EGM_09067, Guanine nucleotide-binding protein subunit alpha-11, Macaca fascicularis

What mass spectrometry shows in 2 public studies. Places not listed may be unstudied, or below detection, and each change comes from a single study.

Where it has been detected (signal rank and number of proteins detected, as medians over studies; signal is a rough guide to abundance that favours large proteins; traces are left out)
* liver	#980 of 4300 (1 study)
* spinal cord	#1100 of 5200 (1 study)
* cerebral cortex	#1200 of 5300 (1 study)